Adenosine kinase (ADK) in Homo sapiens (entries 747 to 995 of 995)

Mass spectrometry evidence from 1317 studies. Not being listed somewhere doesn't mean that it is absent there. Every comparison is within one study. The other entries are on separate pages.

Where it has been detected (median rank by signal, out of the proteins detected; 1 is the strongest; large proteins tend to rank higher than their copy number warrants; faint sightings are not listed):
MEL202 R625G-DEG cells | #3300 of 7900 (1 study)
Hep3B2.1-7 cells | #3000 of 6600 (1 study)
induced hepatocytes | #2800 of 5900 (1 study)
iPSC-derived cardioids | #2500 of 4600 (1 study)
substantia nigra | #2700 of 5000 (2 studies, 1700 to 3600)
SU.86.86 cells | #3400 of 7900 (1 study)
femoral artery | #2300 of 3600 (1 study)
hepatic stellate cells | #3100 of 6400 (1 study)
skin-derived mast cells | #2500 of 4100 (1 study)
OE19 cells | #2300 of 3200 (1 study)
H4 cells | #2900 of 5100 (1 study)
prefrontal cortex | #3800 of 8500 (1 study)
perirhinal cortex | #2900 of 4900 (1 study)
bone marrow stromal stem cells | #2600 of 3700 (1 study)
hippocampus | #2800 of 4200 (3 studies, 2300 to 2900)
HSMM-C3 cells | #2700 of 4100 (1 study)
OV231 cells | #3600 of 7200 (1 study)
TIG-3 cells | #3500 of 6700 (1 study)
intracellular in epithelial cells (Pseudomonas aeruginosa with Homo sapiens) | #2900 of 4200 (1 study)
intestinal organoid monolayers (Homo sapiens with microbial community) | #3500 of 6300 (1 study)
adrenal gland | #3500 of 6300 (3 studies, 2100 to 3800)
entorhinal cortex | #3300 of 4800 (1 study)
pluripotent stem cells | #3700 of 5600 (1 study)
K029A cells | #4000 of 6600 (1 study)
proximal tubular epithelial cells | #4100 of 6400 (1 study)
N/TERT-1 keratinocytes | #4300 of 6900 (1 study)
blastocyst | #4000 of 5800 (1 study)
D283 Med cells | #5800 of 9600 (1 study)

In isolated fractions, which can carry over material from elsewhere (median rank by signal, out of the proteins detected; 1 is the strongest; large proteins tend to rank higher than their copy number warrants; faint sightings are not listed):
MCF7 cells, cytosol | #110 of 810 (1 study)
fibroblasts, cytosol (Homo sapiens with Murine respirovirus) | #300 of 5900 (1 study)
786-O cells, extracellular vesicles | #110 of 690 (1 study)
MDA-MB-231 cells, exosomes | #100 of 530 (1 study)
fibroblasts, cytosol | #350 of 6100 (1 study)
Caco-2 cells, culture medium | #250 of 2000 (1 study)
HCT116 cells, extracellular vesicles | #160 of 630 (1 study)
breast adipose tissue, extracellular vesicles | #320 of 2300 (1 study)
MOLM-13 cells, mitochondria | #330 of 2100 (1 study)
THP-1 cells, culture medium | #350 of 2000 (1 study)
MDA-MB-231 cells, sheddome supernatant | #360 of 2100 (1 study)
HEK293 cells, cytosol | #470 of 3500 (1 study)
MDA-MB-231 cells, cytosol | #560 of 4200 (1 study)
16HBE14o- cells, microvesicles | #540 of 3800 (1 study)
MIA PaCa-2 cells, soluble fraction | #420 of 2000 (1 study)
pancreatic ductal adenocarcinoma cells, secretome | #550 of 3100 (1 study)
MDA-MB-231 cells, culture medium | #520 of 2700 (3 studies, 380 to 760)
engineered vascular tissue, ECM-enriched extract (guanidine) | #940 of 7800 (1 study)
IMR-90 cells, soluble fraction | #890 of 7100 (1 study)
LS1034 cells, culture medium | #800 of 5700 (1 study)
liver, RIPA-soluble fraction | #510 of 2200 (1 study)
fibroblasts, culture medium | #450 of 1700 (1 study)
colorectal cancer cell lines, culture medium | #690 of 4100 (1 study)
LNCaP cells, extracellular vesicles | #670 of 3800 (1 study)
HUVEC, culture medium | #600 of 3100 (1 study)
PC-3 cells, extracellular vesicles | #650 of 3600 (1 study)
U937 cells, culture medium | #510 of 2100 (1 study)
neutrophils, cytosol | #430 of 1500 (1 study)
MOLM-14 cells, extracellular vesicles | #590 of 2800 (1 study)
JEG-3 cells, extracellular vesicles (Homo sapiens with Zika virus) | #460 of 1600 (1 study)
pancreatic cancer cell lines, culture medium | #740 of 4100 (1 study)
PANC-1 cells, extracellular vesicles | #580 of 2500 (1 study)
HEK293T cells, microsomes | #940 of 6400 (1 study)
HEK293F cells, cytoplasm | #940 of 5700 (1 study)
MCF-12F cells, mitochondria | #570 of 2100 (1 study)
virions (Human betaherpesvirus 5 with Homo sapiens) | #670 of 2800 (1 study)
HCT116 cells, cytoplasm | #690 of 3000 (2 studies, 610 to 770)
16HBE14o- cells, microvesicles (Homo sapiens with Mycobacteroides abscessus) | #860 of 4500 (1 study)
lung cancer cell lines, culture medium | #830 of 4100 (1 study)
HNSCC cell lines, culture medium | #710 of 3000 (1 study)
engineered vascular tissue, soluble extract | #1200 of 8100 (1 study)
HEK293F cells, cytosol | #720 of 2900 (1 study)
HEK293 cells, soluble fraction | #880 of 4300 (1 study)
foreskin fibroblasts, cytoplasm | #1000 of 5900 (1 study)
brain microvascular endothelial cells, extracellular vesicles | #760 of 2900 (1 study)
K562 cells, NP-40-soluble fraction | #1100 of 5400 (1 study)
HCT116 cells, culture medium | #730 of 2500 (1 study)
BEAS-2B cells, cytoplasm | #940 of 3800 (1 study)
cancer-associated fibroblasts, culture medium | #980 of 4100 (1 study)
bronchial epithelial cells, mucus | #980 of 4000 (1 study)
nasal epithelial cells, mucus | #1000 of 4000 (1 study)
retina, lysis buffer extract | #1100 of 4400 (1 study)
KE-37 cells, centrosomes | #900 of 3000 (1 study)
SW480 cells, culture medium | #1300 of 5100 (1 study)
HBEC34-KT cells, culture medium | #1400 of 5000 (1 study)

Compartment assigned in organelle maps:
cytosol | U2OS cells, NCI-H2009 cells, Flp-In 293 cells, HEK293 cells, SGBS adipocytes, SGBS preadipocytes, iPSC-CMs, CFBE41o- cells, A549 cells

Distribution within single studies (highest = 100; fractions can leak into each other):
prostate cancer cell lines 100, autonomic ganglia cancer cell lines 79, haematopoietic and lymphoid cancer cell lines 77, pleura cancer cell lines 77, down to skin cancer cell lines 33
SK-BR-3 cells 100, MCF7 cells 64, HCC70 cells 58, HCC1187 cells 52, down to HCC1569 cells 41
T47D cells 100, BT-20 cells 63, MCF7 cells 60, HCC38 cells 58, down to CAL-51 cells 33
HCC2157 cells 100, MDA-MB-231 cells 54, MDA-MB-468 cells 47, HCC1937 cells 42, down to SUM185PE cells 37
hepatocytes 100, Kupffer cells 16, liver sinusoidal endothelial cells 15, hepatic stellate cells 4
foreskin fibroblasts 100, embryoid bodies 38, induced pluripotent stem cells 34
HT-29 cells 100, RKO cells 68, induced pluripotent stem cells 48
foreskin fibroblasts 100, embryoid bodies 53, embryonic stem cells 38
foreskin fibroblasts 100, embryoid bodies 46, embryonic stem cells 30
MOLM-13 cells 100, ME-1 cells 92, MM1 cells 91, MV4-11 cells 81, down to ML-2 cells 19
RPMI-7951 cells 100, A375 cells 60, SH-4 cells 31, G-361 cells 27, down to SK-MEL-3 cells 19
Kasumi-10 cells 100, MHH-CALL-3 cells 83, TMD5 cells 82, MHH-CALL-4 cells 79, down to Jurkat cells 32
COR-L24 cells 100, TT cells 50, KYSE-270 cells 47, SU.86.86 cells 31
PL45 cells 100, Hs 766T cells 68, AsPC-1 cells 43, MIA PaCa-2 cells 41
foreskin fibroblasts 100, embryonic stem cells 17, 2102Ep cells 13
CAL-33 cells 100, SK-N-AS cells 83, HEK293T cells 48, Jurkat cells 31
adipocytes 100, white adipose tissue 85, stromal vascular fraction 33
RPE1 cells 100, U2OS cells 65, HCT116 cells 48, HEK293T cells 45
HepG2 cells 100, HLF cells 90, HuH-1 cells 85, HLE cells 73, down to SNU-182 cells 20
NCI-H1975 cells 100, A431 cells 83, BLM cells 79, NCI-H2030 cells 78, down to Jurkat cells 21
Panc 10.05 cells 100, HPAC cells 55, PANC-1 cells 42, SW1990 cells 35, down to MIA PaCa-2 cells 29
NCI-H1975 cells culture medium 100, NCI-H1437 cells culture medium 72, NCI-H23 cells culture medium 30
ES-2 cells 100, CaOV3 cells 60, SK-OV-3 cells 59, JHOC-5 cells 50, down to IGROV1 cells 26
fractions of neural stem cells: cytosol 100, whole 90, nucleus 37
NOMO-1 cells 100, MOLM-16 cells 45, K562 cells 36
fractions of HEK293T cells: whole 100, microsomes 74, REEP5-positive ER membrane vesicles 24
fractions of HEK293T cells: whole 100, microsomes 56, SEC61b-positive ER membrane vesicles 22
fractions of MDA-MB-231 cells: small extracellular vesicles 100, motile vesicles 48, blebbisomes 39, large extracellular vesicles 30

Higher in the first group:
SARS-CoV-2 infection (24 h) vs mock [human Calu-3 cells]: 2x (n=3)
day 25 vs day 0 of differentiation [human cerebral organoids derived from stem cells]: 1.3x (n=4)
day 43 vs day 0 of differentiation [human cerebral organoids derived from stem cells]: 1.4x (n=4)
day 70 vs day 0 of differentiation [human cerebral organoids derived from stem cells]: 1.8x (n=4)
day 120 vs day 0 of differentiation [human cerebral organoids derived from stem cells]: 2.1x (n=4)
cortical organoids (IDMA medium) vs undifferentiated iPSCs [10-week cortical organoids differentiated from human induced pluripotent stem cells vs human induced pluripotent stem cells (UCLiOO017-A-1 line)]: 2.6x (n=3)
cortical organoids (BrainPhys medium) vs undifferentiated iPSCs [10-week cortical organoids differentiated from human induced pluripotent stem cells vs human induced pluripotent stem cells (UCLiOO017-A-1 line)]: 2.3x (n=3)
embryoid body differentiation vs undifferentiated stem cells [embryoid bodies differentiated from human H9 embryonic stem cells vs human H9 embryonic stem cells]: 1.4x (n=3)
embryoid body differentiation vs undifferentiated stem cells [embryoid bodies differentiated from human HS980 embryonic stem cells vs human HS980 embryonic stem cells]: 1.5x (n=3)
heat shock vs control [crude chromatin fraction of human HEK293 cells]: 4.9x (n=3)
PSTK knockout vs wild type [human HT-1080 cells]: 1.8x (n=5)
PSTK knockout vs wild type, both treated with BSO [human HT-1080 cells]: 1.7x (n=5)
induced hepatocytes vs iPSCs, both control [induced hepatocytes differentiated from human iPSCs in culture vs human induced pluripotent stem cells]: 1.7x (n=5)
differentiation time point 10 vs time point 1 [human iPSC-derived NGN2-induced glutamatergic neurons]: 3.1x (n=2)
day 2 vs day 0 of neuronal differentiation [H9 human embryonic stem cells differentiating into induced neurons by NGN2 induction]: 1.5x (n=2)
day 4 vs day 0 of neuronal differentiation [H9 human embryonic stem cells differentiating into induced neurons by NGN2 induction]: 2.1x (n=2)
day 6 vs day 0 of neuronal differentiation [H9 human embryonic stem cells differentiating into induced neurons by NGN2 induction]: 2.2x (n=2)
day 8 vs day 0 of neuronal differentiation [H9 human embryonic stem cells differentiating into induced neurons by NGN2 induction]: 2.5x (n=2); this study has 2 more such comparisons
day 7 of neuronal induction vs undifferentiated iPSCs [human iPSC-derived cells carrying doxycycline-inducible NGN2, cultured feeder-free]: 2.4x (n=3)
day 14 of neuronal induction vs undifferentiated iPSCs [human iPSC-derived cells carrying doxycycline-inducible NGN2, cultured feeder-free]: 1.9x (n=3)
day 17 of differentiation vs day 0 [human induced pluripotent stem cells differentiated into keratinocytes in culture]: 1.7x (n=5)
day 3 of neuronal differentiation vs undifferentiated iPSCs [human KOLF2.1J iPSCs differentiated into neurons in culture]: 1.7x (n=5)
chronic BRAF-inhibitor resistant vs parental, both DMSO-treated [human K029A melanoma cells]: 1.7x (n=3)
ATP6V1E1 knockdown vs non-targeting control [lysosomes isolated by Lyso-IP from human K562 CRISPRi cells (total lysosomal extract)]: 1.7x (n=3)
differentiation day 2 (48 h) vs proliferating myoblasts (day -1) [immortalized human KM155C25 skeletal muscle satellite cells]: 1.3x (n=3)
differentiation day 3 (72 h) vs proliferating myoblasts (day -1) [immortalized human KM155C25 skeletal muscle satellite cells]: 1.9x (n=3)
differentiation day 4 (96 h) vs proliferating myoblasts (day -1) [immortalized human KM155C25 skeletal muscle satellite cells]: 2.1x (n=3)
lung adenocarcinoma vs matched adjacent normal lung [surgically resected lung tissue from lung adenocarcinoma patients]: 3.2x (n=22)
palbociclib (7 days) vs DMSO, serum-free medium for the last 24 h [human MDA-MB-231 breast cancer cells]: 1.3x (n=3)
day 10 vs day 1 of differentiation, with IGF1 [primary human myotubes differentiated in culture from skeletal muscle myoblasts in serum-free medium]: 1.5x (n=4)
5 uM brequinar (7 days) vs DMSO [human PaTu-8902 pancreatic cancer cells]: 1.3x (n=3)
day 8 vs day 0 of neuronal induction, 2D culture [human ReNcell neural stem cells differentiated into neurons]: 1.6x (n=2)
day 18 vs day 0 of neuronal induction, 2D culture [human ReNcell neural stem cells differentiated into neurons]: 2x (n=2)
palbociclib alone (enlarged) vs palbociclib plus Torin1 for 6 days [human RPE1 cells arrested in G1 with palbociclib]: 1.4x (n=3)
enlarged cells vs contact-inhibited cells, both in palbociclib for 6 days [human RPE1 cells arrested in G1 with palbociclib]: 1.6x (n=3)
FT671 vs DMSO, undifferentiated [human SH-SY5Y neuroblastoma cells]: 1.8x (n=3)
SW620 vs SW480 cells [human SW620 colorectal adenocarcinoma cells vs human SW480 colorectal adenocarcinoma cells]: 1.4x (n=3)
IFN-γ (24 h) vs untreated control at 24 h [human U-2 OS osteosarcoma cells]: 2.8x (n=3)
stage T2-T3 grade 3 vs stage Ta grade 1 tumours [urothelial bladder cancer tissue from patients]: 7.4x (n=6)

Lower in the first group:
22Rv1 prostate cancer cells vs benign RWPE-1 cells, both in MEM [human 22Rv1 prostate cancer cells vs human RWPE-1 benign prostate epithelial cells]: 3.2x (n=3)
thalidomide-degrader-resistant vs parental [human A1847 ovarian cancer cells]: 2x (n=4)
osteogenic induction for 14 days vs growth medium (day 0), mock control cells [human ASC/TERT1 adipose-derived mesenchymal stem cells carrying an empty vector]: 1.6x (n=3)
osteogenic induction for 14 days vs growth medium (day 0), control shRNA cells [human ASC/TERT1 adipose-derived mesenchymal stem cells carrying a control shRNA vector]: 1.7x (n=3)
EBV infection (2 days) vs uninfected [primary B cells isolated from human peripheral blood and cultured]: 1.6x (n=3)
EBV infection (4 days) vs uninfected [primary B cells isolated from human peripheral blood and cultured]: 2.6x (n=3)
EBV infection (7 days) vs uninfected [primary B cells isolated from human peripheral blood and cultured]: 2.9x (n=3)
EBV infection (14 days) vs uninfected [primary B cells isolated from human peripheral blood and cultured]: 3.4x (n=3)
EBV infection (28 days) vs uninfected [primary B cells isolated from human peripheral blood and cultured]: 4.1x (n=3)
96 h after BCR stimulation vs before stimulation [primary chronic lymphocytic leukemia B cells from peripheral blood of patients, cultured ex vivo]: 1.6x (n=6)
conversion into adipocyte-like cells vs non-converted fibroblasts [normal human dermal fibroblasts cultured in vitro]: 1.9x (n=6)
3D bioreactor vs 2D plate culture, exomeres [conditioned medium of human DiFi colorectal cancer cells]: 6.3x (n=3)
3D bioreactor vs 2D plate culture, supermeres [conditioned medium of human DiFi colorectal cancer cells]: quantified only in Supermere 2D (n=3)
neoplastic parenchyma vs histologically healthy acinar parenchyma [microdissected parenchymal regions of pancreas from pancreatic ductal adenocarcinoma patients]: 1.9x (n=9)
NAA35 knockout vs wild type [human HAP1 cells]: 3.5x (n=4)
AAV5 triple transfection (72 h) vs mock transfection [human FreeStyle 293-F (HEK293) suspension cells]: 1.6x (n=3)
HNF4A DNA-binding domain deletion vs wild type, at day 9 [hepatic progenitor cells (day 9 of differentiation) derived from human embryonic stem cells]: 1.5x (n=4)
MG132 (from 2 h after infection) vs no MG132, in vaccinia virus infection at 12 h [human HFFF-TERT fibroblasts]: 1.5x (n=3)
iPSC 201B7 vs parental dermal fibroblasts [human induced pluripotent stem cells 201B7 vs human dermal fibroblasts HDF1388 in culture]: 3.9x (n=3)
lesional psoriasis skin vs healthy control skin [laser-microdissected inner epidermis (excluding stratum corneum) of human skin biopsies]: 1.5x (n=8)
day 5 vs day 3 of doxycycline-induced NGN3 differentiation [human NGN3-inducible iPSC-derived neurons (NGN3m line) differentiated in culture]: 1.7x (n=3)
day 7 of differentiation vs day 0 iPSCs [human Ff-I01 iPSCs differentiated into hepatocyte-like cells in 2D culture]: 2x (n=3)
day 9 of differentiation vs day 0 iPSCs [human Ff-I01 iPSCs differentiated into hepatocyte-like cells in 2D culture]: 1.8x (n=3)
day 11 of differentiation vs day 0 iPSCs [human Ff-I01 iPSCs differentiated into hepatocyte-like cells in 2D culture]: 1.7x (n=3)
hepatocellular carcinoma tumor vs adjacent non-tumor tissue [liver tissue from patients with hepatocellular carcinoma]: 3.9x (n=124)
hepatocellular carcinoma tumor vs matched adjacent non-tumor tissue [liver tissue of hepatocellular carcinoma patients]: 1.8x (n=8)
lymphocyte-rich hepatocellular carcinoma vs adjacent normal tissue [formalin-fixed paraffin-embedded liver tissue from patients with hepatocellular carcinoma]: 2.9x (n=13)
hepatocellular carcinoma tumor vs adjacent non-tumorous liver [immune cell-depleted cell pellets (tumor, hepatocyte and stromal cells) from liver tissue of patients with hepatocellular carcinoma]: 3x (n=29)
severe alcohol-related hepatitis vs healthy liver [RIPA-soluble protein fraction of human liver tissue]: 2.4x (n=11)
alcohol-related cirrhosis vs healthy liver [RIPA-soluble protein fraction of human liver tissue]: 1.6x (n=11)
severe alcohol-related hepatitis vs healthy liver [RIPA-insoluble protein fraction of human liver tissue]: 2.3x (n=11)
LNCaP prostate cancer cells vs benign RWPE-1 cells, both in MEM [human LNCaP prostate cancer cells vs human RWPE-1 benign prostate epithelial cells]: 1.8x (n=3)
day 15 of differentiation vs day 0, wild type [human LUHMES cells differentiated towards neurons in culture]: 1.7x (n=3)
large cell neuroendocrine carcinoma vs adenocarcinoma [early-stage non-small cell lung cancer tumours]: 1.3x (n=10)
classical Hodgkin lymphoma cells vs small lymphocytic lymphoma cells [laser-microdissected cells from FFPE lymph node tissue of a patient with composite lymphoma]: 2.3x (n=4, technical repeats)
M1 macrophages vs monocytes [monocyte-derived myeloid cells from healthy human blood donors vs monocytes from healthy human blood donors]: 1.8x (n=3)
co-culture with neural progenitor cells vs spheroids alone [human MCF-7 breast cancer cells FACS-sorted from 3D spheroids]: 1.7x (n=4)
differentiation medium vs proliferation medium [immortalized human skeletal muscle cells (7304.1 line) in differentiation medium vs immortalized human skeletal muscle cells (7304.1 line) in proliferation medium]: 1.8x (n=3)
CTCF degradation by IAA (48 h) vs untreated [human SEM B-cell acute lymphoblastic leukemia cells carrying an auxin-inducible degron on CTCF]: 1.4x (n=3)
FB23-2 (8 µM, 24 h) vs DMSO [patient-derived SU-DIPGXIII diffuse midline glioma cells]: 1.8x (n=3)
oxaliplatin vs untreated, both with OGT knockdown [human SW620 colorectal cancer cells]: 2.2x (n=3)
TNF plus cycloheximide (24 h) vs before treatment [culture supernatant of human THP-1 cells]: 2.1x (n=4)
etoposide-resistant WERI-ETOR vs parental WERI-RB1 [human WERI-RB1 retinoblastoma cells]: 1.6x (n=5)

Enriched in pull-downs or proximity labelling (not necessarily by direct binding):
FLAG-AK2 pull-down vs empty vector pull-down, both SDA crosslinked in cells [anti-FLAG pull-downs from human 293 cells transfected with FLAG-AK2 vs anti-FLAG pull-downs from human 293 cells transfected with empty vector]: 2.1x (n=3)
IFT88 pull-down vs RAF1 control pull-down, in TTC30A/B double knockout cells [Strep/FLAG-tag pull-downs from human HEK293T cells]: quantified only in double-KO IFT88 (n=4)
WEL028 (1 µM, 48 h) probe pull-down vs DMSO vehicle, FES S700C knock-in [WEL028 probe streptavidin pull-downs from human HL-60 cells differentiated towards macrophages with PMA (16 nM, 48 h)]: quantified only in S700C WEL028 (n=3)

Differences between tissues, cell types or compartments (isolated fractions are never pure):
embryonal carcinoma cells vs foreskin fibroblasts [Homo sapiens]: 6.1x lower (n=3)
primary adipocytes vs stromal vascular fraction [Homo sapiens]: 2.9x higher (n=7)
density fraction 4 (endo-lysosomal-enriched EVs) vs fraction 1 (plasma membrane-enriched EVs) [extracellular vesicles isolated by density gradient from postmortem brain tissue of individuals with Alzheimer's disease]: 2.4x lower (n=8)
CAF secretome vs colorectal cancer cell secretome [Homo sapiens culture medium]: 1.3x lower (n=9)
P1 vs P2 subpopulation [small extracellular vesicles from human cardiac progenitor cell cultures, SEC-separated]: 1.6x lower (n=4)
nucleus vs cytosol, resting cells [Homo sapiens CD4+ T cells]: 7x lower (n=3)
membrane/organelle fraction vs cytosol, resting cells [Homo sapiens CD4+ T cells]: 4.1x lower (n=3)
CD8+ T cells vs B cells [Homo sapiens]: 6.5x lower (n=4)
nucleus vs cytoplasm in mock-infected cells [Homo sapiens cultured cells]: 9.9x lower (n=4)
supermeres vs extracellular vesicle pellet, 2D culture [conditioned medium of human DiFi colorectal cancer cells]: 3.2x lower (n=3)
exomeres vs extracellular vesicle pellet, 3D culture [conditioned medium of human DiFi colorectal cancer cells]: 7.2x lower (n=3)
supermeres vs extracellular vesicle pellet, 3D culture [conditioned medium of human DiFi colorectal cancer cells]: quantified only in EV pellet 3D (n=3)
embryonic stem cells vs foreskin fibroblasts [Homo sapiens]: 5.7x lower (n=3)
fibroblastic foci vs IPF alveoli [laser-capture microdissected formalin-fixed lung tissue from humans]: 1.8x lower (n=12)
fibroblasts vs iPSCs [Homo sapiens]: 2.9x higher (n=3)
foreskin fibroblasts vs H9 embryonic stem cells [Homo sapiens]: 2.6x higher (n=3)
foreskin fibroblasts vs HS980 embryonic stem cells [Homo sapiens]: 3.2x higher (n=3)
nuclear vs cytoplasmic fraction, mock-infected [Homo sapiens foreskin fibroblasts]: 3.7x lower (n=3)
nuclear fraction vs cytoplasmic fraction [Homo sapiens HEK293F cells]: 6.4x lower (n=4)
microsomes vs cell lysate [human HEK293T cells expressing cleavable epitope-tagged REEP5]: 1.4x lower (n=3)
microsomes vs cell lysate [human HEK293T cells expressing cleavable epitope-tagged SEC61b]: 1.8x lower (n=3)
hepatic stellate cells vs hepatocytes [Homo sapiens]: 15x lower (n=3)
HepG2 cells vs PH5CH hepatocytes [Homo sapiens]: 1.6x higher (n=3)
HT-29 cells vs iPSCs [Homo sapiens]: 2.1x higher (n=3)
HUVECs vs iPSCs [Homo sapiens]: 1.9x higher (n=3)
hiPS cells vs HEK293 cells, both carrying inducible KRAB-dCas9 [Homo sapiens]: 1.8x lower (n=3)
KURAMOCHI vs CAOV3 cells [Homo sapiens]: 2x lower (n=6)
liver sinusoidal endothelial cells vs hepatocytes [Homo sapiens]: 5.2x lower (n=3)
blood vessels vs alveoli [laser-microdissected formalin-fixed paraffin-embedded lung sections from people with idiopathic pulmonary fibrosis]: 4.6x lower (n=3)
MCF-7 vs HEK293 cells [Homo sapiens]: 1.9x higher (n=3)
MoVes vs small EVs [extracellular vesicles from human MDA-MB-231 breast cancer cells]: 1.9x lower (n=3)
nucleus vs whole cell input [human neural stem cells]: 2x lower (n=4)
nucleus vs cytosol [human neural stem cells]: 2.6x lower (n=4)
hSYN1::dTomato+ neurons vs SOX2::EGFP+ progenitors at day 60 [Homo sapiens]: 1.6x lower (n=3)
hSYN1::dTomato+ neurons vs SOX2::EGFP+ progenitors at day 90 [Homo sapiens]: 1.5x lower (n=3)
hSYN1::dTomato+ neurons vs SOX2::EGFP+ progenitors at day 120 [Homo sapiens]: 1.4x lower (n=3)
PC3 vs 22RV1 cells, both vehicle controls in full medium [Homo sapiens]: 4x higher (n=2)
RKO cells vs iPSCs [Homo sapiens]: 1.4x higher (n=3)
skull vs pelvis [Homo sapiens]: 1.6x lower (n=15)
small extracellular vesicles vs cell lysate [human SW620 colorectal cancer cells]: 2.1x lower (n=3)
large extracellular vesicles vs cell lysate [human SW620 colorectal cancer cells]: 2.7x lower (n=3)
small membrane-bound remnants vs cell lysate [human SW620 colorectal cancer cells]: 2.1x lower (n=3)
extracellular vesicles vs whole cell lysate [Homo sapiens trophectoderm stem cells]: 2.6x higher (n=6)
visceral vs subcutaneous adipose tissue [Homo sapiens]: 1.7x lower (n=32)
whole adipose tissue vs stromal vascular fraction [Homo sapiens]: 2.5x higher (n=7)

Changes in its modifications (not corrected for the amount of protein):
K162 acetylation (P55263): HDAC3 knockout with catalytically inactive HDAC3 vs wild type [human HAP1 cells]: 1.4x lower (n=3)
K165 acetylation (P55263): HDAC3 knockout with catalytically inactive HDAC3 vs wild type [human HAP1 cells]: 1.6x lower (n=3)
K256 ubiquitylation (GlyGly on lysine) (P55263): atrial fibrillation vs sinus rhythm [left atrial appendage tissue of patients undergoing cardiac valve surgery]: 2.1x lower (n=3)
K358 acetylation (P55263): HDAC3 knockout with catalytically inactive HDAC3 vs wild type [human HAP1 cells]: 1.3x lower (n=3)
K61 acetylation (P55263): HDAC3 knockout with catalytically inactive HDAC3 vs wild type [human HAP1 cells]: 1.6x lower (n=3)
K71 acetylation (P55263): HDAC3 knockout with catalytically inactive HDAC3 vs wild type [human HAP1 cells]: 1.7x lower (n=3)